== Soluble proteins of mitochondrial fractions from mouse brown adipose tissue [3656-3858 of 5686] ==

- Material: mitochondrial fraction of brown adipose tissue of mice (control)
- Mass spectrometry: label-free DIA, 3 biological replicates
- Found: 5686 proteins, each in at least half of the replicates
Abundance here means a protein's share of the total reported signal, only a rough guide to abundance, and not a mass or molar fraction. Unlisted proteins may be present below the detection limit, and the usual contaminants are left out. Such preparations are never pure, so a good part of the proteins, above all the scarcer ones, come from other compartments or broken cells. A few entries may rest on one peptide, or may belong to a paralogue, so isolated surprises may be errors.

Rank	Gene name	Accession	Abundance (ppm)	Detected in	Known location
3656	C8b	Q8BH35	11	3/3	secreted and target cell membrane
3657	Gspt2	Q149F3	11	3/3	cytoplasm
3658	Maged1	Q9QYH6	11	3/3	nucleus and cytoplasm
3659	Hnrnpll	Q921F4	11	3/3	
3660	Itch	Q8C863	11	3/3	cell membrane and cytoplasm
3661	Phkg1	P07934	11	2/3	
3662	Ube2w	Q8VDW4	11	3/3	nucleus
3663	Phgdh	Q61753	11	3/3	
3664	Mapk14	P47811	11	3/3	cytoplasm and nucleus
3665	Lrrfip1	Q3UZ39	11	2/3	nucleus and cytoplasm
3666	Sec24b	Q80ZX0	11	3/3	
3667	Mrps10	Q80ZK0	11	3/3	mitochondrion
3668	Bri3	P28662	11	3/3	lysosome and cytoplasm
3669	Dhrsx	Q8VBZ0	11	3/3	lipid droplet and secreted
3670	Uck1	P52623	11	3/3	
3671	Ppm1l	Q8BHN0	11	3/3	membrane
3672	Otub1	Q7TQI3	11	3/3	cytoplasm
3673	Msh6	P54276	11	2/3	nucleus and chromosome
3674	Adcy3	Q8VHH7	11	3/3	cell membrane and cell projection
3675	Pikfyve	Q9Z1T6	11	3/3	endosome membrane and early endosome membrane
3676	H3c1	P68433	11	3/3	nucleus and chromosome
3677	Glt8d1	Q6NSU3	11	3/3	membrane
3678	Impa2	Q91UZ5	11	3/3	cytoplasm
3679	Pdap1	Q3UHX2	11	3/3	
3680	Arap1	Q4LDD4	11	3/3	cytoplasm and Golgi
3681	Trappc5	Q9CQA1	11	3/3	Golgi and endoplasmic reticulum
3682	Hmgb2	P30681	11	3/3	nucleus and chromosome
3683	Masp1	P98064	11	3/3	secreted
3684	Pdlim1	O70400	11	3/3	cytoplasm and cytoskeleton
3685	Osbpl1a	Q91XL9	11	3/3	late endosome
3686	Cert1	Q9EQG9	11	3/3	cytoplasm and Golgi
3687	Ap5b1	Q3TAP4	11	3/3	
3688	Dek	Q7TNV0	11	3/3	nucleus
3689	Ptpn4	Q9WU22	11	3/3	cell membrane and cytoplasm
3690	Rgl3	Q3UYI5	11	3/3	
3691	Snrpb/Snrpn	P27048	11	3/3	cytoplasm and cytosol
3692	Psip1	Q99JF8	11	3/3	nucleus
3693	Eno2	P17183	11	3/3	cytoplasm and cell membrane
3694	Cpsf7	Q8BTV2	11	3/3	nucleus and cytoplasm
3695	5730455P16Rik	Q9CYI0	11	3/3	
3696	Arhgap45	Q3TBD2	11	3/3	cytoplasm and cell projection
3697	Coa8	Q9CQW7	11	3/3	mitochondrion
3698	C2	P21180	11	3/3	secreted and cell surface
3699	Ogfod3	Q9D136	11	3/3	membrane
3700	Cygb	Q9CX80	11	3/3	cytoplasm and nucleus
3701	Snx4	Q91YJ2	11	3/3	early endosome and early endosome membrane
3702	Bles03	Q8VD62	11	3/3	
3703	Poglut3	G5E897	11	3/3	endoplasmic reticulum
3704	Vps26c	O35075	11	3/3	endosome
3705	Cd209b	Q8CJ91	11	3/3	membrane
3706	Ankhd1	E9PUR0	11	3/3	
3707	Actn1	Q7TPR4	11	3/3	cytoplasm and cytoskeleton
3708	Pfdn6	Q03958	11	3/3	
3709	Smug1	Q6P5C5	11	3/3	nucleus
3710	Slc11a2	P49282	11	3/3	Golgi and early endosome membrane
3711	Abi3	Q8BYZ1	11	3/3	cytoplasm
3712	Pip5k1a	P70182	11	3/3	cell membrane and cytoplasm
3713	Cep170	Q6A065	11	3/3	cytoplasm and cytoskeleton
3714	Arhgef12	Q8R4H2	11	3/3	cytoplasm and membrane
3715	Prpsap2	Q8R574	11	3/3	
3716	Efl1	Q8C0D5	11	3/3	
3717	Ctsc	P97821	11	3/3	lysosome
3718	Daam1	Q8BPM0	11	3/3	cytoplasm and cytoskeleton
3719	Prnp	P04925	11	3/3	cell membrane and Golgi
3720	Jmjd6	Q9ERI5	11	3/3	nucleus and nucleoplasm
3721	Nup155	Q99P88	11	3/3	nucleus and nuclear pore complex
3722	Tmppe	D3Z286	11	3/3	
3723	Inpp5a	Q7TNC9	11	3/3	cell membrane and cell projection
3724	Apobec2	Q9WV35	11	3/3	
3725	Clptm1l	Q8BXA5	11	3/3	endoplasmic reticulum
3726	Agpat4	Q8K4X7	11	3/3	endoplasmic reticulum
3727	Vnn1	Q9Z0K8	11	3/3	cell membrane
3728	Cnbp	P53996	11	3/3	nucleus and cytoplasm
3729	Inhca	Q9DBD0	11	3/3	secreted
3730	Camk2g	Q923T9	11	3/3	sarcoplasmic reticulum membrane
3731	Lims1	A0A0R4J005	11	3/3	
3732	Ube3c	Q80U95	11	3/3	
3733	Trim14	Q8BVW3	11	3/3	mitochondrion and cytoplasmic vesicle
3734	Atg5	Q99J83	11	3/3	cytoplasm and preautophagosomal structure membrane
3735	Hdgfl2	Q3UMU9	11	3/3	cytoplasm and nucleus
3736	Gipc1	Q9Z0G0	11	3/3	cytoplasm and membrane
3737	Atp1a4	Q9WV27	11	3/3	cell membrane
3738	Fam3c	Q91VU0	11	3/3	secreted and cytoplasmic vesicle
3739	Fn3krp	Q8K274	11	3/3	
3740	Ago2	Q8CJG0	11	3/3	cytoplasm and p-body
3741	Rnf167	Q91XF4	11	3/3	lysosome and endosome membrane
3742	Sar1b	Q9CQC9	11	3/3	endoplasmic reticulum and Golgi
3743	Krt19	P19001	11	3/3	
3744	Exosc10	P56960	11	3/3	cytoplasm and nucleus
3745	Ctdspl	P58465	11	3/3	nucleus
3746	Rangap1	P46061	11	3/3	cytoplasm and nucleus
3747	Cidec	P56198	11	3/3	lipid droplet and endoplasmic reticulum
3748	Islr	Q6GU68	11	3/3	secreted
3749	Trappc6b	Q9D289	11	3/3	Golgi and endoplasmic reticulum
3750	Osbpl5	Q9ER64	11	3/3	endoplasmic reticulum
3751	Lrch4	Q921G6	11	3/3	cell membrane
3752	Vps50	Q8CI71	11	3/3	recycling endosome and membrane
3753	Epb41l5	Q8BGS1	11	3/3	cytoplasm and cell junction
3754	F8a1	Q00558	11	3/3	cytoplasm and nucleus
3755	Kif3a	P28741	11	3/3	cytoplasm and cytoskeleton
3756	Trak1	Q6PD31	11	3/3	cytoplasm and nucleus
3757	Slc25a39	Q9D8K8	11	3/3	mitochondrion
3758	Lmtk2	Q3TYD6	11	3/3	membrane
3759	Gpihbp1	Q9D1N2	11	3/3	apical cell membrane and basolateral cell membrane
3760	Col1a2	Q01149	11	3/3	secreted and extracellular space
3761	Igkv9-124	A0A075B5K2	11	2/3	
3762	Dtd1	Q9DD18	11	3/3	nucleus and cytoplasm
3763	Aasdhppt	Q9CQF6	11	3/3	cytoplasm and cytosol
3764	Selenon	D3Z2R5	11	3/3	endoplasmic reticulum
3765	Ap1s2	Q3TIV9	11	3/3	
3766	Pdzd8	B9EJ80	11	3/3	endoplasmic reticulum
3767	Mthfd2l	D3YZG8	11	3/3	mitochondrion
3768	Cgnl1	Q6AW69	11	3/3	cell junction and tight junction
3769	Slc44a2	Q8BY89	11	3/3	cell membrane and mitochondrion
3770	Sgce	O70258	11	3/3	cell membrane and sarcolemma
3771	Stk11ip	Q3TAA7	11	3/3	cytoplasm
3772	Rps6ka4	Q9Z2B9	11	3/3	nucleus
3773	Hnrnpa1	P49312	11	3/3	nucleus and cytoplasm
3774	Trappc13	Q3TIR1	11	3/3	
3775	Wwox	Q91WL8	11	3/3	cytoplasm and nucleus
3776	Sik2	Q8CFH6	11	3/3	cytoplasm
3777	Vrk2	Q8BN21	11	3/3	cytoplasm and endoplasmic reticulum
3778	Stk25	Q9Z2W1	11	3/3	cytoplasm and Golgi
3779	Eogt	Q8BYW9	11	3/3	endoplasmic reticulum
3780	Cd93	O89103	11	3/3	cell membrane
3781	S100a9	P31725	11	3/3	secreted and cytoplasm
3782	Slc9a9	Q8BZ00	11	3/3	late endosome membrane and cell membrane
3783	Tarbp2	P97473	11	3/3	cytoplasm and perinuclear region
3784	Klhl22	Q99JN2	11	3/3	cytoplasm and cytosol
3785	Tgfbi	P82198	11	3/3	secreted and extracellular space
3786	Slc35b1	P97858	11	3/3	endoplasmic reticulum
3787	Ptbp3	G3UXA6	11	3/3	
3788	Clcn3	P51791	11	3/3	cytoplasmic vesicle and secretory vesicle membrane
3789	Psmd14	O35593	11	3/3	
3790	Saysd1	Q8K190	11	3/3	endoplasmic reticulum and cytoplasmic vesicle membrane
3791	Nrdc	Q8BHG1	11	3/3	mitochondrion and cell projection
3792	Myom2	Q14BI5	11	3/3	
3793	Fbxo22	Q78JE5	11	3/3	cytoplasm and myofibril
3794	Fus	P56959	11	3/3	nucleus
3795	Shank3	Q4ACU6	11	3/3	cytoplasm and synapse
3796	Snrpe	P62305	11	3/3	cytoplasm and cytosol
3797	Lbr	Q3U9G9	11	2/3	nucleus and cytoplasm
3798	Ormdl3	Q9CPZ6	11	3/3	endoplasmic reticulum
3799	Smpdl3b	P58242	11	3/3	secreted and cell membrane
3800	Fryl	F8VQ05	11	3/3	
3801	Fgfr1	P16092	11	3/3	cell membrane and nucleus
3802	Rfk	Q8CFV9	11	3/3	cytoplasm
3803	Mettl9	Q9EPL4	11	3/3	endoplasmic reticulum and mitochondrion
3804	Mical3	Q8CJ19	11	3/3	cytoplasm and cell cortex
3805	Tgfbr3	O88393	11	3/3	cell membrane and secreted
3806	Ifi47	Q61635	11	2/3	
3807	Ppp2cb	P62715	11	2/3	cytoplasm and nucleus
3808	Mgat4b	Q812F8	11	3/3	Golgi
3809	Igkc	P01837	11	3/3	
3810	Col1a1	P11087	11	3/3	secreted and extracellular space
3811	Gga2	Q6P5E6	11	3/3	Golgi and endosome membrane
3812	Frg1	P97376	11	3/3	nucleus and cajal body
3813	Agtrap	Q9WVK0	11	3/3	endoplasmic reticulum and Golgi
3814	Micu1	Q8VCX5	11	3/3	mitochondrion
3815	Xpo1	Q6P5F9	11	3/3	cytoplasm and nucleus
3816	Gnb5	P62881	11	3/3	membrane
3817	Synj1	D3Z656	11	3/3	
3818	Ighv5-17	A0A075B5R1	11	3/3	
3819	As3mt	Q91WU5	11	3/3	cytoplasm and cytosol
3820	Anp32e	P97822	11	3/3	cytoplasm and nucleus
3821	Rap1gds1	A0A0G2JGC8	11	3/3	
3822	Ppfia1	B2RXQ2	11	3/3	
3823	Fn3k	Q9ER35	11	3/3	
3824	Fhip2a	Q8CDM8	11	3/3	
3825	Ifi35	Q9D8C4	11	3/3	cytoplasm and nucleus
3826	Col12a1	Q60847	11	3/3	secreted and extracellular space
3827	Exd2	Q8VEG4	11	3/3	mitochondrion and nucleus
3828	Ddx19a	Q61655	11	3/3	cytoplasm and nucleus
3829	Npepl1	Q6NSR8	11	3/3	
3830	Arhgap18	Q8K0Q5	11	3/3	cytoplasm
3831	Phkb	Q7TSH2	11	3/3	cell membrane
3832	Cand2	Q6ZQ73	11	3/3	nucleus
3833	Dtnbp1	Q91WZ8	11	3/3	cytoplasm and cytoplasmic vesicle membrane
3834	Acvr1	P37172	11	3/3	membrane
3835	Osbpl2	Q8BX94	11	3/3	cytoplasm and cytosol
3836	Gclm	O09172	11	3/3	
3837	Csk	P41241	11	3/3	cytoplasm and cell membrane
3838	Elmod2	Q8BGF6	11	3/3	
3839	Gps1	G3UXW9	11	3/3	
3840	Skic8	Q9ERF3	11	3/3	nucleus and cytoplasm
3841	Dmd	P11531	11	3/3	cell membrane and sarcolemma
3842	Huwe1	Q7TMY8	10	3/3	cytoplasm and nucleus
3843	Pgm3	Q9CYR6	10	3/3	
3844	Denr	Q9CQJ6	10	3/3	cytoplasm
3845	Tpst2	O88856	10	3/3	Golgi
3846	Septin5	Q9Z2Q6	10	3/3	cytoplasm and cytoskeleton
3847	Tbc1d23	A0A2I3BRD1	10	3/3	
3848	Selenoh	Q3UQA7	10	3/3	
3849	Ppp1r12a	Q9DBR7	10	3/3	cytoplasm and cytoskeleton
3850	Sncg	Q9Z0F7	10	3/3	cytoplasm and perinuclear region
3851	Plekhm2	Q80TQ5	10	2/3	cytoplasm and lysosome
3852	Sbk2	P0C5K1	10	3/3	
3853	Abhd17b	Q7M759	10	3/3	cell membrane and recycling endosome membrane
3854	Tomm7	Q9D173	10	3/3	mitochondrion
3855	Uba7	Q9DBK7	10	3/3	cytoplasm and nucleus
3856	Ppm1g	Q61074	10	3/3	nucleus and membrane
3857	Ankrd28	Q505D1	10	3/3	nucleus and nucleoplasm
3858	Csf1r	P09581	10	3/3	cell membrane